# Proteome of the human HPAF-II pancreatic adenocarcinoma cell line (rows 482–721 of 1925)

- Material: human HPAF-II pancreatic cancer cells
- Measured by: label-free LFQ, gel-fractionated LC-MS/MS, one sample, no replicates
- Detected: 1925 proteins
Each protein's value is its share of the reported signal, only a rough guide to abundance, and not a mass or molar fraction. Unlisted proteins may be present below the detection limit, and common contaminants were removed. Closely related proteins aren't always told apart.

| gene | protein id | description | share (%) |
| --- | --- | --- | --- |
| PGAM5 | Q96HS1 | Serine/threonine-protein phosphatase PGAM5, mitochondrial | 0.028 |
| KHSRP | Q92945 | Far upstream element-binding protein 2 | 0.028 |
| LRRFIP1 | Q32MZ4 | Leucine-rich repeat flightless-interacting protein 1 | 0.028 |
| PSMF1 | Q92530 | Proteasome inhibitor PI31 subunit | 0.027 |
| SRP9 | P49458 | Signal recognition particle 9 kDa protein | 0.027 |
| SDHA | P31040 | Succinate dehydrogenase [ubiquinone] flavoprotein subunit, mitochondrial | 0.027 |
| SYNGR2 | O43760 | Synaptogyrin-2 | 0.027 |
| CKAP4 | Q07065 | Cytoskeleton-associated protein 4 | 0.027 |
| HNRNPR | O43390 | Heterogeneous nuclear ribonucleoprotein R | 0.027 |
| CDA | P32320 | Cytidine deaminase | 0.027 |
| ATP5F1A | P25705 | ATP synthase F(1) complex subunit alpha, mitochondrial | 0.027 |
| PRPF19 | Q9UMS4 | Pre-mRNA-processing factor 19 | 0.027 |
| PSMB9 | P28065 | Proteasome subunit beta type-9 | 0.026 |
| MACROH2A1 | O75367 | Core histone macro-H2A.1 | 0.026 |
| FERMT1 | Q9BQL6 | Fermitin family homolog 1 | 0.026 |
| COX17 | Q14061 | Cytochrome c oxidase copper chaperone | 0.026 |
| MARS1 | P56192 | Methionine--tRNA ligase, cytoplasmic | 0.026 |
| GMPS | P49915 | GMP synthase [glutamine-hydrolyzing] | 0.026 |
| TTLL12 | Q14166 | Tubulin--tyrosine ligase-like protein 12 | 0.026 |
| ABHD11 | Q8NFV4 | sn-1-specific diacylglycerol lipase ABHD11 | 0.026 |
| SLC25A24 | Q6NUK1 | Mitochondrial adenyl nucleotide antiporter SLC25A24 | 0.026 |
| RTCB | Q9Y3I0 | RNA-splicing ligase RtcB homolog | 0.026 |
| CARHSP1 | Q9Y2V2 | Calcium-regulated heat-stable protein 1 | 0.026 |
| TPR | P12270 | Nucleoprotein TPR | 0.026 |
| CORO1C/CORO6 | Q9ULV4 | Coronin-1C | 0.026 |
| DDX1 | Q92499 | ATP-dependent RNA helicase DDX1 | 0.025 |
| LRRC59 | Q96AG4 | Leucine-rich repeat-containing protein 59 | 0.025 |
| ZNF185 | O15231 | Zinc finger protein 185 | 0.025 |
| SDHB | P21912 | Succinate dehydrogenase [ubiquinone] iron-sulfur subunit, mitochondrial | 0.025 |
| AKR7A3 | O95154 | Aldo-keto reductase family 7 member A3 | 0.025 |
| EIF4A3 | P38919 | Eukaryotic initiation factor 4A-III | 0.025 |
| MRPL12 | B4DLN1 | Mitochondrial dicarboxylate carrier | 0.025 |
| UBE2V1 | Q13404 | Ubiquitin-conjugating enzyme E2 variant 1 | 0.025 |
| SARS1 | P49591 | Serine--tRNA ligase, cytoplasmic | 0.025 |
| PNPO | Q9NVS9 | Pyridoxine-5'-phosphate oxidase | 0.025 |
| CA2 | P00918 | Carbonic anhydrase 2 | 0.025 |
| HIBADH | P31937 | 3-hydroxyisobutyrate dehydrogenase, mitochondrial | 0.025 |
| RNF213 | Q63HN8 | E3 ubiquitin-protein ligase RNF213 | 0.025 |
| FARSB | Q9NSD9 | Phenylalanine--tRNA ligase beta subunit | 0.024 |
| GDI1 | P31150 | Rab GDP dissociation inhibitor alpha | 0.024 |
| EML4 | Q9HC35 | Echinoderm microtubule-associated protein-like 4 | 0.024 |
| EIF2AK2 | P19525 | Interferon-induced, double-stranded RNA-activated protein kinase | 0.024 |
| ACAA2 | P42765 | 3-ketoacyl-CoA thiolase, mitochondrial | 0.024 |
| RALA | P11233 | Ras-related protein Ral-A | 0.024 |
| PFKL | P17858 | ATP-dependent 6-phosphofructokinase, liver type | 0.024 |
| COX7A2 | P14406 | Cytochrome c oxidase subunit 7A2, mitochondrial | 0.024 |
| HDHD3 | Q9BSH5 | Haloacid dehalogenase-like hydrolase domain-containing protein 3 | 0.024 |
| UQCRB | P14927 | Cytochrome b-c1 complex subunit 7 | 0.024 |
| MARCKS | P29966 | Myristoylated alanine-rich C-kinase substrate | 0.024 |
| CDC37 | Q16543 | Hsp90 co-chaperone Cdc37 | 0.024 |
| CLIC4 | Q9Y696 | Chloride intracellular channel protein 4 | 0.024 |
| PSMD13 | Q9UNM6 | 26S proteasome non-ATPase regulatory subunit 13 | 0.024 |
| EIF3D | O15371 | Eukaryotic translation initiation factor 3 subunit D | 0.024 |
| NSFL1C | Q9UNZ2 | NSFL1 cofactor p47 | 0.024 |
| ACY1 | Q03154 | Aminoacylase-1 | 0.024 |
| GPRC5A | Q8NFJ5 | Retinoic acid-induced protein 3 | 0.023 |
| MCM4 | P33991 | DNA replication licensing factor MCM4 | 0.023 |
| RPN2 | P04844 | Dolichyl-diphosphooligosaccharide--protein glycosyltransferase subunit 2 | 0.023 |
| SLC3A2 | P08195 | Amino acid transporter heavy chain SLC3A2 | 0.023 |
| ALYREF | Q86V81 | THO complex subunit 4 | 0.023 |
| UGGT1 | Q9NYU2 | UDP-glucose:glycoprotein glucosyltransferase 1 | 0.023 |
| KIF5B | P33176 | Kinesin-1 heavy chain | 0.023 |
| STMN1 | P16949 | Stathmin | 0.023 |
| CPNE1 | Q99829 | Copine-1 | 0.023 |
| RBM14 | Q96PK6 | RNA-binding protein 14 | 0.023 |
| SCP2 | P22307 | Sterol carrier protein 2 | 0.023 |
| MGST1 | P10620 | Microsomal glutathione S-transferase 1 | 0.022 |
| TSNAX | Q99598 | Translin-associated protein X | 0.022 |
| TECR | Q9NZ01 | Very-long-chain enoyl-CoA reductase | 0.022 |
| SF3B2 | Q13435 | Splicing factor 3B subunit 2 | 0.022 |
| EGFR | P00533 | Epidermal growth factor receptor | 0.022 |
| TRIP6 | Q15654 | Thyroid receptor-interacting protein 6 | 0.022 |
| ADI1 | Q9BV57 | Acireductone dioxygenase | 0.022 |
| EIF3I | Q13347 | Eukaryotic translation initiation factor 3 subunit I | 0.022 |
| LMAN1 | P49257 | Protein ERGIC-53 | 0.022 |
| HARS1 | P12081 | Histidine--tRNA ligase, cytoplasmic | 0.022 |
| NOP56 | O00567 | Nucleolar protein 56 | 0.022 |
| HSP90AB2P | Q58FF8 | Putative heat shock protein HSP 90-beta 2 | 0.022 |
| PSMD8 | P48556 | 26S proteasome non-ATPase regulatory subunit 8 | 0.022 |
| GSTM3 | P21266 | Glutathione S-transferase Mu 3 | 0.022 |
| CRYZ | Q08257 | Quinone oxidoreductase | 0.022 |
| NDUFA4 | O00483 | Cytochrome c oxidase subunit NDUFA4 | 0.021 |
| FARSA | Q9Y285 | Phenylalanine--tRNA ligase alpha subunit | 0.021 |
| RPL6 | Q02878 | Large ribosomal subunit protein eL6 | 0.021 |
| FDPS | P14324 | Farnesyl pyrophosphate synthase | 0.021 |
| HSD17B11 | Q8NBQ5 | Estradiol 17-beta-dehydrogenase 11 | 0.021 |
| EIF3G | O75821 | Eukaryotic translation initiation factor 3 subunit G | 0.021 |
| PSMD3 | O43242 | 26S proteasome non-ATPase regulatory subunit 3 | 0.021 |
| MIX23 | Q4VC31 | Protein MIX23 | 0.021 |
| APOL2 | Q9BQE5 | Apolipoprotein L2 | 0.021 |
| GATD3 | P0DPI2 | Glutamine amidotransferase-like class 1 domain-containing protein 3, mitochondrial | 0.021 |
| COA6 | Q5JTJ3 | Cytochrome c oxidase assembly factor 6 homolog | 0.021 |
| LMNB2 | Q03252 | Lamin-B2 | 0.021 |
| ATP5MF | P56134 | ATP synthase F(0) complex subunit f, mitochondrial | 0.021 |
| GSS | P48637 | Glutathione synthetase | 0.021 |
| ESYT1 | Q9BSJ8 | Extended synaptotagmin-1 | 0.021 |
| RCC2 | Q9P258 | Protein RCC2 | 0.021 |
| AHSA1 | O95433 | Activator of 90 kDa heat shock protein ATPase homolog 1 | 0.021 |
| EBP | Q15125 | 3-beta-hydroxysteroid-Delta(8),Delta(7)-isomerase | 0.021 |
| PCNP | Q8WW12 | PEST proteolytic signal-containing nuclear protein | 0.021 |
| DPP3 | Q9NY33 | Dipeptidyl peptidase 3 | 0.021 |
| TACSTD2 | P09758 | Tumor-associated calcium signal transducer 2 | 0.02 |
| IMPA1 | P29218 | Inositol monophosphatase 1 | 0.02 |
| AKR1A1 | P14550 | Aldo-keto reductase family 1 member A1 | 0.02 |
| PKP2 | Q99959 | Plakophilin-2 | 0.02 |
| ECH1 | Q13011 | Delta(3,5)-Delta(2,4)-dienoyl-CoA isomerase, mitochondrial | 0.02 |
| HINT2 | Q9BX68 | Adenosine 5'-monophosphoramidase HINT2 | 0.02 |
| ADH5 | P11766 | Alcohol dehydrogenase class-3 | 0.02 |
| PSMD6 | Q15008 | 26S proteasome non-ATPase regulatory subunit 6 | 0.02 |
| NARS1 | O43776 | Asparagine--tRNA ligase, cytoplasmic | 0.02 |
| UFC1 | Q9Y3C8 | Ubiquitin-fold modifier-conjugating enzyme 1 | 0.02 |
| TMPO | P42166 | Lamina-associated polypeptide 2, isoform alpha | 0.02 |
| SON | P18583 | Protein SON | 0.02 |
| PACSIN2 | Q9UNF0 | Protein kinase C and casein kinase substrate in neurons protein 2 | 0.02 |
| COPE | O14579 | Coatomer subunit epsilon | 0.02 |
| BSG | P35613 | Basigin | 0.02 |
| FHL2 | Q14192 | Four and a half LIM domains protein 2 | 0.02 |
| PGM1 | P36871 | Phosphoglucomutase-1 | 0.019 |
| ITPR3/ITPR2 | Q14573 | Inositol 1,4,5-trisphosphate-gated calcium channel ITPR3 | 0.019 |
| PARP4 | Q9UKK3 | Protein mono-ADP-ribosyltransferase PARP4 | 0.019 |
| EIF5B | O60841 | Eukaryotic translation initiation factor 5B | 0.019 |
| PGRMC2 | O15173 | Membrane-associated progesterone receptor component 2 | 0.019 |
| ARPC5L | Q9BPX5 | Actin-related protein 2/3 complex subunit 5-like protein | 0.019 |
| DIAPH1 | O60610 | Protein diaphanous homolog 1 | 0.019 |
| TFG | Q92734 | Protein TFG | 0.019 |
| PSMD12 | O00232 | 26S proteasome non-ATPase regulatory subunit 12 | 0.019 |
| FDX1 | P10109 | Adrenodoxin, mitochondrial | 0.019 |
| DDAH2 | O95865 | Putative hydrolase DDAH2 | 0.019 |
| ABHD10 | Q9NUJ1 | Palmitoyl-protein thioesterase ABHD10, mitochondrial | 0.019 |
| ANP32B | Q92688 | Acidic leucine-rich nuclear phosphoprotein 32 family member B | 0.019 |
| PTRHD1 | Q6GMV3 | Putative peptidyl-tRNA hydrolase PTRHD1 | 0.019 |
| FTH1 | P02794 | Ferritin heavy chain | 0.019 |
| TJP2 | Q9UDY2 | Tight junction protein 2 | 0.019 |
| SEC23A | Q15436 | Protein transport protein Sec23A | 0.019 |
| TXNDC5 | Q8NBS9 | Thioredoxin domain-containing protein 5 | 0.019 |
| S100A4 | P26447 | Protein S100-A4 | 0.018 |
| DDX21 | Q9NR30 | Nucleolar RNA helicase 2 | 0.018 |
| PRRC2C | Q9Y520 | Protein PRRC2C | 0.018 |
| MAT2B | Q9NZL9 | Methionine adenosyltransferase 2 subunit beta | 0.018 |
| CHORDC1 | Q9UHD1 | Cysteine and histidine-rich domain-containing protein 1 | 0.018 |
| PARP1 | P09874 | Poly [ADP-ribose] polymerase 1 | 0.018 |
| PLPBP | O94903 | Pyridoxal phosphate homeostasis protein | 0.018 |
| XRN2 | Q9H0D6 | 5'-3' exoribonuclease 2 | 0.018 |
| IARS1 | P41252 | Isoleucine--tRNA ligase, cytoplasmic | 0.018 |
| HNRNPH3 | P31942 | Heterogeneous nuclear ribonucleoprotein H3 | 0.018 |
| MYCBP | Q99417 | c-Myc-binding protein | 0.018 |
| CDK1 | P06493 | Cyclin-dependent kinase 1 | 0.018 |
| GLOD4 | Q9HC38 | Glyoxalase domain-containing protein 4 | 0.018 |
| SERPINB9 | P50453 | Serpin B9 | 0.018 |
| CAPRIN1 | Q14444 | Caprin-1 | 0.018 |
| ALDH9A1 | P49189 | 4-trimethylaminobutyraldehyde dehydrogenase | 0.018 |
| DDX6 | P26196 | Probable ATP-dependent RNA helicase DDX6 | 0.018 |
| SRRT | Q9BXP5 | Serrate RNA effector molecule homolog | 0.018 |
| NDUFB10 | O96000 | NADH dehydrogenase [ubiquinone] 1 beta subcomplex subunit 10 | 0.018 |
| DYNC1I2 | Q13409 | Cytoplasmic dynein 1 intermediate chain 2 | 0.018 |
| ARPC3 | O15145 | Actin-related protein 2/3 complex subunit 3 | 0.018 |
| EPPK1 | P58107 | Epiplakin | 0.018 |
| SPR | P35270 | Sepiapterin reductase | 0.018 |
| QDPR | P09417 | Dihydropteridine reductase | 0.018 |
| TICAM2/TMED7 | Q86XR7 | TIR domain-containing adapter molecule 2 | 0.018 |
| KGD4 | P82909 | Alpha-ketoglutarate dehydrogenase component 4 | 0.018 |
| PSMD9 | O00233 | 26S proteasome non-ATPase regulatory subunit 9 | 0.017 |
| BPNT1 | O95861 | 3'(2'),5'-bisphosphate nucleotidase 1 | 0.017 |
| ALDH18A1 | P54886 | Delta-1-pyrroline-5-carboxylate synthase | 0.017 |
| TGFBI | Q15582 | Transforming growth factor-beta-induced protein ig-h3 | 0.017 |
| TGM2/TGM5 | P21980 | Protein-glutamine gamma-glutamyltransferase 2 | 0.017 |
| SORD | Q00796 | Sorbitol dehydrogenase | 0.017 |
| TJP1 | Q07157 | Tight junction protein 1 | 0.017 |
| CD9 | P21926 | CD9 antigen | 0.017 |
| GMFB | P60983 | Glia maturation factor beta | 0.017 |
| UPF1 | Q92900 | Regulator of nonsense transcripts 1 | 0.017 |
| DIABLO | Q9NR28 | Diablo IAP-binding mitochondrial protein | 0.017 |
| ATP5MG | O75964 | ATP synthase F(0) complex subunit g, mitochondrial | 0.017 |
| TRIM25 | Q14258 | E3 ubiquitin/ISG15 ligase TRIM25 | 0.017 |
| PFDN1 | O60925 | Prefoldin subunit 1 | 0.017 |
| TSTD1 | Q8NFU3 | Thiosulfate:glutathione sulfurtransferase | 0.017 |
| NUCB1 | Q02818 | Nucleobindin-1 | 0.017 |
| NMI | Q13287 | N-myc-interactor | 0.016 |
| SULT1A4 | H3BNY7 | Sulfotransferase 1A3/1A4 | 0.016 |
| THRAP3 | Q9Y2W1 | Thyroid hormone receptor-associated protein 3 | 0.016 |
| LAMTOR1 | Q6IAA8 | Ragulator complex protein LAMTOR1 | 0.016 |
| NDUFS1 | P28331 | NADH-ubiquinone oxidoreductase 75 kDa subunit, mitochondrial | 0.016 |
| PPP1R12A/PPP1R12B | O14974 | Protein phosphatase 1 regulatory subunit 12A | 0.016 |
| NDUFA8 | P51970 | NADH dehydrogenase [ubiquinone] 1 alpha subcomplex subunit 8 | 0.016 |
| AIMP2 | Q13155 | Aminoacyl tRNA synthase complex-interacting multifunctional protein 2 | 0.016 |
| ALDH3A2 | P51648 | Aldehyde dehydrogenase family 3 member A2 | 0.016 |
| LPP | Q93052 | Lipoma-preferred partner | 0.016 |
| PIN1/PIN1P1 | Q13526 | Peptidyl-prolyl cis-trans isomerase NIMA-interacting 1 | 0.016 |
| DNAJC19 | Q96DA6 | Mitochondrial import inner membrane translocase subunit TIM14 | 0.016 |
| SFXN3 | Q9BWM7 | Sideroflexin-3 | 0.016 |
| ZNRD2 | O60232 | Protein ZNRD2 | 0.016 |
| USP14 | P54578 | Ubiquitin carboxyl-terminal hydrolase 14 | 0.016 |
| GLRX3 | O76003 | Glutaredoxin-3 | 0.016 |
| PSMB10 | P40306 | Proteasome subunit beta type-10 | 0.016 |
| ACAT2 | Q9BWD1 | Acetyl-CoA acetyltransferase, cytosolic | 0.016 |
| EIF3L | Q9Y262 | Eukaryotic translation initiation factor 3 subunit L | 0.016 |
| USO1 | O60763 | General vesicular transport factor p115 | 0.015 |
| UMPS | P11172 | Uridine 5'-monophosphate synthase | 0.015 |
| GFUS | Q13630 | GDP-L-fucose synthase | 0.015 |
| CZIB | Q9NWV4 | CXXC motif containing zinc binding protein | 0.015 |
| NDUFAF2 | Q8N183 | NADH dehydrogenase [ubiquinone] 1 alpha subcomplex assembly factor 2 | 0.015 |
| PDHB | P11177 | Pyruvate dehydrogenase E1 component subunit beta, mitochondrial | 0.015 |
| TXNL1 | O43396 | Thioredoxin-like protein 1 | 0.015 |
| DBN1 | Q16643 | Drebrin | 0.015 |
| PXN | P49023 | Paxillin | 0.015 |
| PSMD1 | Q99460 | 26S proteasome non-ATPase regulatory subunit 1 | 0.015 |
| PTBP3 | O95758 | Polypyrimidine tract-binding protein 3 | 0.015 |
| NIBAN2 | Q96TA1 | Protein Niban 2 | 0.015 |
| ACAA1 | P09110 | 3-ketoacyl-CoA thiolase, peroxisomal | 0.015 |
| TMEM41B | Q5BJD5 | Transmembrane protein 41B | 0.015 |
| MGST3 | O14880 | Glutathione S-transferase 3, mitochondrial | 0.015 |
| ERLIN2 | O94905 | Erlin-2 | 0.015 |
| NHP2 | Q9NX24 | H/ACA ribonucleoprotein complex subunit 2 | 0.015 |
| AIFM1 | O95831 | Apoptosis-inducing factor 1, mitochondrial | 0.015 |
| SAFB | Q15424 | Scaffold attachment factor B1 | 0.015 |
| TFAM | Q00059 | Transcription factor A, mitochondrial | 0.015 |
| PLSCR1 | O15162 | Phospholipid scramblase 1 | 0.015 |
| TOMM22 | Q9NS69 | Mitochondrial import receptor subunit TOM22 homolog | 0.015 |
| DEK | P35659 | Protein DEK | 0.015 |
| DDAH1 | O94760 | N(G),N(G)-dimethylarginine dimethylaminohydrolase 1 | 0.015 |
| PSMD5 | Q16401 | 26S proteasome non-ATPase regulatory subunit 5 | 0.015 |
| EIF2A | Q9BY44 | Eukaryotic translation initiation factor 2A | 0.015 |
| CHMP1A | Q9HD42 | Charged multivesicular body protein 1a | 0.015 |
| ACSL3 | O95573 | Fatty acid CoA ligase Acsl3 | 0.015 |
| SCO1 | O75880 | Protein SCO1 homolog, mitochondrial | 0.015 |
| RIDA | P52758 | 2-iminobutanoate/2-iminopropanoate deaminase | 0.015 |
| SRSF6 | Q13247 | Serine/arginine-rich splicing factor 6 | 0.015 |
| SRRM2 | Q9UQ35 | Serine/arginine repetitive matrix protein 2 | 0.014 |
| MYG1 | Q9HB07 | MYG1 exonuclease | 0.014 |
| DECR1 | Q16698 | 2,4-dienoyl-CoA reductase [(3E)-enoyl-CoA-producing], mitochondrial | 0.014 |
| DLD | P09622 | Dihydrolipoyl dehydrogenase, mitochondrial | 0.014 |
| OAT | P04181 | Ornithine aminotransferase, mitochondrial | 0.014 |
| ACOT9 | Q9Y305 | Acyl-coenzyme A thioesterase 9, mitochondrial | 0.014 |
| ATXN2L | Q8WWM7 | Ataxin-2-like protein | 0.014 |
| YARS1 | P54577 | Tyrosine--tRNA ligase, cytoplasmic | 0.014 |
| MCU | Q8NE86 | Calcium uniporter protein, mitochondrial | 0.014 |
| SAMD9 | Q5K651 | Sterile alpha motif domain-containing protein 9 | 0.014 |
| OGDH | Q02218 | 2-oxoglutarate dehydrogenase complex component E1 | 0.014 |
| CAT | P04040 | Catalase | 0.014 |
| BID | P55957 | BH3-interacting domain death agonist | 0.014 |